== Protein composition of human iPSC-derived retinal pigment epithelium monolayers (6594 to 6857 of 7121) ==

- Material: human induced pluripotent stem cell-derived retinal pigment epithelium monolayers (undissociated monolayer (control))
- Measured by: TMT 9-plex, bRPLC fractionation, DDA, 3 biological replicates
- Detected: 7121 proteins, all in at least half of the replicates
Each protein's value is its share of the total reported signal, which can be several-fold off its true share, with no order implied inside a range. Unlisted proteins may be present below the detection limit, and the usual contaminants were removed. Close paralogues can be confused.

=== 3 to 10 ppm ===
- ATP-binding cassette sub-family C member 10 (ABCC10)
- Acyl-coenzyme A thioesterase 2, mitochondrial (ACOT2)
- Beta-actin-like protein 2 (ACTBL2)
- Adenylate cyclase type 6 (ADCY6/ADCY5)
- Beta-adducin (ADD2)
- A-kinase anchor protein 7 isoform gamma (AKAP7)
- Aldehyde dehydrogenase family 3 member B1 (ALDH3B1)
- Alpha-ketoglutarate-dependent dioxygenase alkB homolog 3 (ALKBH3)
- Anaphase-promoting complex subunit 5 (ANAPC5)
- Ankyrin repeat domain-containing protein 46 (ANKRD46)
- Ankyrin repeat domain-containing protein 50 (ANKRD50)
- Rho GTPase-activating protein 42 (ARHGAP42)
- Rho guanine nucleotide exchange factor 28 (ARHGEF28)
- ARL14 effector protein (ARL14EP)
- Protein ARV1 (ARV1)
- Cyclic AMP-dependent transcription factor ATF-1 (ATF1)
- Autophagy-related protein 2 homolog A (ATG2A)
- Atrophin-1 (ATN1)
- Attractin-like protein 1 (ATRNL1)
- Beta-2-microglobulin (B2M)
- Beta-1,4-galactosyltransferase 4 (B4GALT4)
- Protein BANP (BANP)
- BEN domain-containing protein 3 (BEND3)
- Biogenesis of lysosome-related organelles complex 1 subunit 4 (BLOC1S4)
- Bcl-2-related ovarian killer protein (BOK)
- Uncharacterized protein C1orf226 (C1orf226)
- Uncharacterized protein C1orf50 (C1orf50)
- Ashwin (C2orf49)
- UPF0461 protein C5orf24 (C5orf24)
- VWFA and cache domain-containing protein 1 (CACHD1)
- Caskin-1 (CASKIN1)
- Cyclin-H (CCNH)
- Cyclin-Y-like protein 1 (CCNYL1)
- Centriolar coiled-coil protein of 110 kDa (CCP110)
- Programmed cell death 1 ligand 1 (CD274)
- Cyclin-dependent kinase 2-associated protein 1 (CDK2AP1/CDK2AP2)
- Cadherin EGF LAG seven-pass G-type receptor 1 (CELSR1)
- Centromere protein C (CENPC)
- Centrosomal protein of 162 kDa (CEP162)
- Centrosomal protein of 44 kDa (CEP44)
- Centrin-3 (CETN3)
- Cilia- and flagella-associated protein 410 (CFAP410)
- Chromatin assembly factor 1 subunit B (CHAF1B)
- Serine/threonine-protein kinase Chk2 (CHEK2)
- Charged multivesicular body protein 1b (CHMP1B)
- Carbohydrate sulfotransferase 3 (CHST3)
- Cyclin-dependent kinase 2-interacting protein (CINP)
- Citron Rho-interacting kinase (CIT)
- Claudin-11 (CLDN11)
- CKLF-like MARVEL transmembrane domain-containing protein 7 (CMTM7)
- Cap-specific mRNA (nucleoside-2'-O-)-methyltransferase 2 (CMTR2)
- Nuclear envelope phosphatase-regulatory subunit 1 (CNEP1R1)
- Leukocyte cell-derived chemotaxin 1 (CNMD)
- Metal transporter CNNM4 (CNNM4/CNNM2)
- COMM domain-containing protein 2 (COMMD2)
- E3 ubiquitin-protein ligase COP1 (COP1)
- Cytochrome c oxidase assembly protein COX16 homolog, mitochondrial (COX16)
- Cytochrome c oxidase assembly protein COX19 (COX19)
- Cytochrome c oxidase subunit 7A2, mitochondrial (COX7A2)
- Death domain-containing protein CRADD (CRADD)
- Cathepsin Z (CTSZ)
- Copper homeostasis protein cutC homolog (CUTC)
- Pre-mRNA-splicing factor CWC25 homolog (CWC25)
- Cysteine and histidine-rich protein 1 (CYHR1)
- Cytochrome P450 4F12 (CYP4F12)
- DNA damage-binding protein 2 (DDB2)
- DENN domain-containing protein 2B (DENND2B)
- DENN domain-containing protein 5B (DENND5B)
- GTP-binding protein Di-Ras1 (DIRAS1/DIRAS2)
- Dedicator of cytokinesis protein 4 (DOCK4)
- Dihydropyrimidinase (DPYS)
- Ribonuclease 3 (DROSHA)
- EF-hand domain-containing protein D1 (EFHD1)
- RNA polymerase II elongation factor ELL (ELL)
- DNA excision repair protein ERCC-5 (ERCC5)
- Ergosterol biosynthetic protein 28 homolog (ERG28)
- Ethanolamine kinase 1 (ETNK1)
- Exosome complex component RRP46 (EXOSC5)
- Protein FAM83B (FAM83B)
- Fanconi anemia group D2 protein (FANCD2)
- F-box only protein 38 (FBXO38)
- F-box only protein 9 (FBXO9)
- FYVE, RhoGEF and PH domain-containing protein 1 (FGD1)
- FH1/FH2 domain-containing protein 3 (FHOD3)
- Peptidyl-prolyl cis-trans isomerase FKBP14 (FKBP14)
- Flavin-containing monooxygenase 1 (FMO1)
- Protein FosB (FOSB)
- Fos-related antigen 1 (FOSL1)
- Fos-related antigen 2 (FOSL2)
- Forkhead box protein P1 (FOXP1)
- Fibrinogen silencer-binding protein (FSBP)
- FSD1-like protein (FSD1L)
- tRNA (cytidine(32)/guanosine(34)-2'-O)-methyltransferase (FTSJ1)
- Frizzled-1 (FZD1)
- Non-lysosomal glucosylceramidase (GBA2)
- GRB10-interacting GYF protein 1 (GIGYF1)
- Protein GPR108 (GPR108)
- Protein Aster-A (GRAMD1A)
- General transcription factor IIH subunit 4 (GTF2H4)
- General transcription factor II-I repeat domain-containing protein 1 (GTF2IRD1)
- Translation factor GUF1, mitochondrial (GUF1)
- Polyamine deacetylase HDAC10 (HDAC10)
- High mobility group protein HMGI-C (HMGA2)
- HMG domain-containing protein 4 (HMGXB4)
- Heparan sulfate glucosamine 3-O-sulfotransferase 3B1 (HS3ST3B1/HS3ST3A1)
- Heat shock 70 kDa protein 1-like (HSPA1L)
- Inositol hexakisphosphate kinase 1 (IP6K1)
- Ras GTPase-activating-like protein IQGAP3 (IQGAP3)
- Protein jagged-2 (JAG2)
- KAT8 regulatory NSL complex subunit 3 (KANSL3)
- Histone acetyltransferase KAT6A (KAT6A)
- Uncharacterized protein KIAA0930 (KIAA0930)
- Chromosome-associated kinesin KIF4A (KIF4A/KIF4B)
- LIM domain-binding protein 1 (LDB1)
- Protein lin-9 homolog (LIN9)
- Repressor of RNA polymerase III transcription MAF1 homolog (MAF1)
- Microtubule-associated protein 6 (MAP6)
- MAP7 domain-containing protein 2 (MAP7D2)
- Meiosis regulator and mRNA stability factor 1 (MARF1)
- Protein max (MAX)
- 12S rRNA N(4)-cytidine methyltransferase METTL15 (METTL15)
- tRNA N(3)-cytidine methyltransferase METTL8, mitochondrial (METTL8)
- Mitotic deacetylase-associated SANT domain protein (MIDEAS)
- Ubiquitin carboxyl-terminal hydrolase MINDY-3 (MINDY3)
- 72 kDa type IV collagenase (MMP2)
- CDK-activating kinase assembly factor MAT1 (MNAT1)
- Large ribosomal subunit protein mL42 (MRPL42)
- Myocardin-related transcription factor A (MRTFA)
- Transcription termination factor 4, mitochondrial (MTERF4)
- Bifunctional methylenetetrahydrofolate dehydrogenase/cyclohydrolase 2, mitochondrial (MTHFD2L)
- Phosphatidylinositol-3,5-bisphosphate 3-phosphatase MTMR14 (MTMR14)
- Microtubule-associated tumor suppressor candidate 2 (MTUS2)
- Unconventional myosin-XIX (MYO19)
- Nucleosome assembly protein 1-like 3 (NAP1L3)
- Condensin-2 complex subunit G2 (NCAPG2)
- Nuclear receptor coactivator 3 (NCOA3)
- Kinetochore protein NDC80 homolog (NDC80)
- NEDD4 family-interacting protein 1 (NDFIP1)
- Nucleolus and neural progenitor protein (NEPRO)
- Nuclear factor of activated T-cells, cytoplasmic 4 (NFATC4)
- Nucleoside diphosphate kinase, mitochondrial (NME4)
- Ribosome biogenesis protein NOP53 (NOP53)
- Atrial natriuretic peptide receptor 3 (NPR3)
- GATOR1 complex protein NPRL3 (NPRL3)
- Non-structural maintenance of chromosomes element 4 homolog A (NSMCE4A)
- Oxidized purine nucleoside triphosphate hydrolase (NUDT1)
- Nucleotide triphosphate diphosphatase NUDT15 (NUDT15)
- Dehydrodolichyl diphosphate synthase complex subunit NUS1 (NUS1)
- Nucleolar and spindle-associated protein 1 (NUSAP1)
- 2'-5'-oligoadenylate synthase 3 (OAS3)
- PAN2-PAN3 deadenylation complex catalytic subunit PAN2 (PAN2)
- Pannexin-1 (PANX1)
- Poly(A) polymerase gamma (PAPOLG)
- Poly(ADP-ribose) glycohydrolase (PARG)
- Protein mono-ADP-ribosyltransferase PARP14 (PARP14)
- Poly [ADP-ribose] polymerase 2 (PARP2)
- Protein disulfide-isomerase A2 (PDIA2)
- Pleckstrin homology-like domain family B member 2 (PHLDB2)
- E3 SUMO-protein ligase PIAS2 (PIAS2)
- GPI ethanolamine phosphate transferase 3, catalytic subunit (PIGO)
- Membrane-associated phosphatidylinositol transfer protein 1 (PITPNM1)
- Cytosolic phospholipase A2 beta (PLA2G4B/JMJD7)
- Urokinase-type plasminogen activator (PLAU)
- Pleckstrin homology domain-containing family F member 2 (PLEKHF2)
- Pogo transposable element with KRAB domain (POGK)
- DNA-directed RNA polymerases I and III subunit RPAC2 (POLR1D)
- DNA-directed RNA polymerase III subunit RPC5 (POLR3E)
- Protein O-linked-mannose beta-1,2-N-acetylglucosaminyltransferase 1 (POMGNT1)
- Pancreatic progenitor cell differentiation and proliferation factor (PPDPF)
- Protein phosphatase 1 regulatory subunit 3G (PPP1R3G)
- Protein phosphatase PTC7 homolog (PPTC7)
- Protein prenyltransferase alpha subunit repeat-containing protein 1 (PTAR1)
- Protein tyrosine phosphatase type IVA 2 (PTP4A2)
- Receptor-type tyrosine-protein phosphatase U (PTPRU)
- Glutaminyl-peptide cyclotransferase-like protein (QPCTL)
- GEL complex subunit OPTI (RAB5IF)
- Rac GTPase-activating protein 1 (RACGAP1)
- Ras GTPase-activating protein 3 (RASA3)
- RCC1 domain-containing protein 1 (RCCD1)
- Reticulophagy regulator 2 (RETREG2)
- Reticulophagy regulator 3 (RETREG3)
- RAB6A-GEF complex partner protein 2 (RGP1)
- Ras and Rab interactor 1 (RIN1)
- Ribonuclease H2 subunit B (RNASEH2B)
- Rho-related GTP-binding protein RhoE (RND3)
- E3 ubiquitin-protein ligase RNF10 (RNF10)
- RNA-binding region-containing protein 3 (RNPC3)
- Ribosomal protein eL22-like (RPL22L1)
- Ribosomal RNA processing protein 36 homolog (RRP36)
- Neuroserpin (SERPINI1)
- SH3 domain-binding protein 2 (SH3BP2)
- Protein Shroom3 (SHROOM3)
- Signal-induced proliferation-associated protein 1 (SIPA1)
- Mitoferrin-2 (SLC25A28)
- Solute carrier family 25 member 44 (SLC25A44)
- Proton-coupled zinc antiporter SLC30A5 (SLC30A5)
- Solute carrier family 35 member E1 (SLC35E1)
- Sodium-coupled neutral amino acid symporter 1 (SLC38A1)
- Electrogenic sodium bicarbonate cotransporter 1 (SLC4A4)
- Sodium/hydrogen exchanger 7 (SLC9A7)
- SLIT and NTRK-like protein 5 (SLITRK5)
- SWI/SNF-related matrix-associated actin-dependent regulator of chromatin subfamily A-like protein 1 (SMARCAL1)
- Smoothelin (SMTN)
- Smoothelin-like protein 2 (SMTNL2)
- Protein-lysine N-methyltransferase SMYD4 (SMYD4)
- Smad nuclear-interacting protein 1 (SNIP1)
- Transcription factor Sp4 (SP4)
- Sperm-associated antigen 1 (SPAG1)
- Sphingosine kinase 2 (SPHK2)
- Testican-1 (SPOCK1)
- Sulfiredoxin-1 (SRXN1)
- START domain-containing protein 10 (STARD10)
- Sulfotransferase 1A4 (SULT1A4/SULT1A3)
- Surfeit locus protein 2 (SURF2)
- Synaptotagmin-like protein 4 (SYTL4)
- Transcription initiation factor TFIID subunit 2 (TAF2)
- Transcription initiation factor TFIID subunit 7 (TAF7)
- Transport and Golgi organization protein 2 homolog (TANGO2)
- Tectonic-3 (TCTN3)
- Transforming growth factor beta receptor type 3 (TGFBR3)
- Protein timeless homolog (TIMELESS)
- Thymidine kinase, cytosolic (TK1)
- TLC domain-containing protein 4 (TLCD4)
- Transmembrane and coiled-coil domain-containing protein 3 (TMCO3)
- Transmembrane protein 102 (TMEM102)
- Transmembrane protein 120B (TMEM120B)
- Transmembrane protein 135 (TMEM135)
- Transmembrane protein 161A (TMEM161A)
- Transmembrane protein 17 (TMEM17)
- Transmembrane protein 19 (TMEM19)
- Transmembrane protein 223 (TMEM223)
- Transmembrane protein 230 (TMEM230)
- Transmembrane and ubiquitin-like domain-containing protein 1 (TMUB1)
- Trinucleotide repeat-containing gene 6B protein (TNRC6B)
- Trophoblast glycoprotein (TPBG)
- TraB domain-containing protein (TRABD)
- E3 ubiquitin-protein ligase TRIM11 (TRIM11)
- Zinc finger protein RFP (TRIM27)
- E3 ubiquitin-protein ligase TRIM9 (TRIM9)
- Probable tRNA (uracil-O(2)-)-methyltransferase (TRMT44)
- tRNA-splicing endonuclease subunit Sen2 (TSEN2)
- U5 small nuclear ribonucleoprotein TSSC4 (TSSC4)
- Tubby protein homolog (TUB)
- Gamma-tubulin complex component 4 (TUBGCP4)
- Ubiquitin-ribosomal protein eL40 fusion protein (UBA52)
- Ubiquitin domain-containing protein 1 (UBTD1)
- UL16-binding protein 3 (ULBP3)
- Uracil-DNA glycosylase (UNG)
- Regulator of nonsense transcripts 3A (UPF3A)
- Up-regulator of cell proliferation (URGCP)
- Ubiquitin carboxyl-terminal hydrolase 1 (USP1)
- UV radiation resistance-associated gene protein (UVRAG)
- Intermembrane lipid transfer protein VPS13B (VPS13B)
- Serine/threonine-protein kinase WNK3 (WNK3)
- NEDD4-like E3 ubiquitin-protein ligase WWP2 (WWP2)
- YEATS domain-containing protein 2 (YEATS2)
- Zinc finger and BTB domain-containing protein 14 (ZBTB14)
- AN1-type zinc finger protein 3 (ZFAND3)
- Zinc finger translocation-associated protein (ZFTA)
- Zinc finger protein 444 (ZNF444)
- Zinc finger protein 461 (ZNF461/ZFP30/ZFP82/…)
- Zinc finger protein 48 (ZNF48)
- Zinc finger protein 593 (ZNF593)
- E3 ubiquitin-protein ligase ZNRF2 (ZNRF2)